Accumulation of dyads protein 2 (ADY2), Saccharomyces cerevisiae

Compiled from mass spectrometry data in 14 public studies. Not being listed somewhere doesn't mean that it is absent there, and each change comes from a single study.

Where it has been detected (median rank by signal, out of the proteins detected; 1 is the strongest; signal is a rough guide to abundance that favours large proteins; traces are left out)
* meiotic cells | rank 220 of 2600 (1 study)

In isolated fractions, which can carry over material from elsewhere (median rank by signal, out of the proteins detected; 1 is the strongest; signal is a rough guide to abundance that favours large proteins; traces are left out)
* cultured cells, mitochondria | rank 420 of 2800 (3 studies, 230 to 970)

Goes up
* diploid SK1 budding yeast cells | 5 h vs 0 h in sporulation medium | 8-fold (n=3)
* diploid SK1 budding yeast cells | 10 h vs 0 h in sporulation medium | 13-fold (n=3)
* Saccharomyces cerevisiae BY4741 cells | 2 h glycerol at 37°C vs glucose, wild type | 45-fold (n=4)
* Saccharomyces cerevisiae cells | ethanol vs glucose as carbon source, wild type | quantified only in WT ethanol (n=4)
* whole cells of Saccharomyces cerevisiae strain BY4741 | oleate vs glucose as carbon source | quantified only in oleate (n=4)
* haploid Saccharomyces cerevisiae cells grown in SCD medium | glucose starvation in SC medium for 20 h vs exponential growth in glucose medium | 98-fold (n=4)
* haploid Saccharomyces cerevisiae cells grown in SCD medium | prior heat shock vs no heat shock, 1 h glucose starvation | 7.4-fold (n=4)
* haploid Saccharomyces cerevisiae cells grown in SCD medium | prior heat shock vs no heat shock, 20 h glucose starvation | 3.1-fold (n=4)

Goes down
* glucose-limited chemostat cultures of Saccharomyces cerevisiae CEN.PK113-7D | two-compartment scale-down system with glucose gradients vs single well-mixed chemostat | 1.9-fold (n=18)
* diploid wine yeast Saccharomyces cerevisiae cultures grown in the glycerol evolution medium (glycerol, phenylalanine, threonine) | glycerol-evolved clones vs parental strain, grown in the glycerol evolution medium | 3.5-fold (n=3)
* Saccharomyces cerevisiae cells | 2 h recovery vs YPE growth, wild type | 5.2-fold (n=3)
* haploid Saccharomyces cerevisiae cells grown in SCD medium | antimycin A vs no antimycin A, 20 h glucose starvation | 55-fold (n=4)
* mitochondria isolated from Saccharomyces cerevisiae YPH499 cells | 37 °C vs 23 °C in wild type | 1.6-fold (n=4)

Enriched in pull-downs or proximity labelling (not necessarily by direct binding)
* Xrn1-TAP affinity purifications from Saccharomyces cerevisiae (BY4741 background) vs total cell extracts of Saccharomyces cerevisiae Xrn1-TAP strain (BY4741 background) | Xrn1-TAP eluate vs total cell extract, post-diauxic shift | 6.5-fold (n=3)

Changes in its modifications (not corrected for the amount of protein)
* T47 phosphorylation (P25613): Saccharomyces cerevisiae wild-type cells grown in synthetic dextrose complete medium | nitrogen starvation vs exponential growth, wild type | 1.6-fold lower (n=6)